**Med7 (Mediator of RNA polymerase II transcription subunit 7) in Mus musculus**

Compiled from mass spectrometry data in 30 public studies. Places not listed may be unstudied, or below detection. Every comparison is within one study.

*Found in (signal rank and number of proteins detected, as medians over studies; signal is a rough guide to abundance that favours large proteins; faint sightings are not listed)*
- primary myoblasts  no. 1800 of 6000 (1 study)
- primary neurons  no. 3600 of 9200 (1 study)
- testis  no. 3700 of 8900 (2 studies, 2700 to 4800)
- MH22a cells  no. 3900 of 6300 (1 study)
- pluripotent stem cells  no. 4100 of 7000 (1 study)
- embryonic stem cells  no. 3800 of 6100 (5 studies, 2000 to 5700)
- neural progenitor cells  no. 4000 of 6300 (1 study)
- round spermatids  no. 4300 of 7000 (1 study)
- spermatogonia  no. 4400 of 7300 (1 study)
- hematopoietic progenitor cells  no. 4400 of 6600 (1 study)
- RAW264.7 cells  no. 4300 of 6200 (1 study)
- NIH-3T3 cells  no. 4600 of 6800 (1 study)
- CD8+ T cells  no. 4900 of 7300 (2 studies, 4700 to 5100)
- embryonic fibroblasts  no. 5600 of 8800 (3 studies, 4500 to 5800)
- blood progenitor cells  no. 5700 of 8300 (1 study)

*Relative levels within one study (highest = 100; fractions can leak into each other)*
- fractions of neural stem cells: nucleus 100, whole 42, cytosol 30

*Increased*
- activated vs naive, in primary B cells from mouse lymph nodes: 4.2-fold (n=3)
- anti-CD40 + IL-4 (40 h) vs naive, in B cells purified from lymph nodes of adult C57BL/6 mice: 2.7-fold (n=3)
- anti-IgM + anti-CD40 + IL-4 (40 h) vs naive, in B cells purified from lymph nodes of adult C57BL/6 mice: 2.2-fold (n=3)
- anti-IgM + IL-4 (40 h) vs naive, in B cells purified from lymph nodes of adult C57BL/6 mice: 2.5-fold (n=3)
- CRM12 C. rodentium-attached cells (6 dpi) vs uninfected, in EpCAM+ colonic epithelial cells sorted from distal colon of C57BL/6 mice: 1.4-fold (n=3)
- 48 h vs 0 h, in mouse embryonic stem cell-derived gastruloids: 1.6-fold (n=3)
- wild-type Citrobacter rodentium infection vs uninfected, in intestinal epithelial cells isolated from the colon of mice: 1.4-fold (n=2)
- early pachytene vs zygotene spermatocytes, in sorted male germ cells from mouse testis: 2.1-fold (n=3)

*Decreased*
- MYCi361 vs untreated, both activated, in primary B cells from mouse lymph nodes: 1.5-fold (n=3)
- Elp3 knockout vs control, both with 50 nM rapamycin, in mouse EPP2 pancreatic cancer cells with doxycycline-induced Cas9: 1.6-fold (n=5)

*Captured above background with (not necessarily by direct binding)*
- Klf2 pull-down vs control pull-down, in nuclear extracts of mouse embryonic stem cells incubated with beads: 2.2-fold (n=2, technical repeats)

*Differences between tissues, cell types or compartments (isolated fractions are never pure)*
- nucleus vs whole cell input, in mouse neural stem cells: 2.2-fold higher (n=4)
- nucleus vs cytosol, in mouse neural stem cells: 3-fold higher (n=4)

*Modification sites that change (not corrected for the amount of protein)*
- S195 phosphorylation (Q9CZB6): 4OHT induction of cRAF-ErT2 (2 h) vs non-induced, both with DMSO, in Erk1-knockout, Erk2-null mouse embryonic stem cells expressing analogue-sensitive Erk2 Q103A and inducible cRAF-ErT2: 1.7-fold lower (n=3)